At3g07470 DUF538 family protein in Arabidopsis thaliana

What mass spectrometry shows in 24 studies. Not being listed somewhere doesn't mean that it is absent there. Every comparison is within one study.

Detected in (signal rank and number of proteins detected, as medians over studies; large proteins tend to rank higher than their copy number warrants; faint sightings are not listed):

  leaf; rank 1000 of 2800 (5 studies, 550 to 1400)
  seedling; rank 1600 of 4900 (8 studies, middle half 1300 to 1900)
  whole plant; rank 2100 of 7700 (2 studies, 1600 to 2500)
  leaf epidermis; rank 1400 of 3700 (1 study)
  seed; rank 2100 of 7800 (1 study)
  rosette; rank 1000 of 1700 (2 studies, 590 to 1500)
  seedling (Arabidopsis thaliana with Actinacidiphila bryophytorum); rank 1300 of 2400 (1 study)
  seedling (Arabidopsis thaliana with Actinacidiphila cocklensis); rank 1300 of 2400 (1 study)
  shoot; rank 2200 of 5000 (2 studies, 2000 to 2400)
  root; rank 2400 of 5700 (2 studies, 2300 to 2600)
  leaf epidermis (Arabidopsis thaliana with Fusarium graminearum); rank 2300 of 3600 (1 study)

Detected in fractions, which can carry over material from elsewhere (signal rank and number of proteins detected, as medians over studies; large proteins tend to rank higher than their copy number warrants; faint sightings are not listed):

  seedling-fungus co-culture, culture medium (Arabidopsis thaliana with Trichoderma harzianum); rank 160 of 560 (1 study)
  hypocotyl, cytosol; rank 560 of 2900 (1 study)

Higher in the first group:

  carbon starvation vs control with carbon [Arabidopsis thaliana Col-0 plants]: 2.2x (n=4)
  nitrogen starvation vs control with nitrogen [Arabidopsis thaliana Col-0 plants]: 2.1x (n=4)
  nitrogen starvation vs control with nitrogen, in atg5 knockout [Arabidopsis thaliana plants]: 1.6x (n=4)
  nitrogen starvation vs control with nitrogen, in atg7 knockout [Arabidopsis thaliana plants]: 1.8x (n=4)
  nitrogen starvation vs control with nitrogen, in atg8 nine-gene mutant [Arabidopsis thaliana plants]: 1.9x (n=4)

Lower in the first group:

  cold acclimation vs non-acclimated [apoplastic cell wall-associated proteins extracted with CaCl2 from rosettes of Arabidopsis thaliana accession Col-0]: 2.8x (n=4)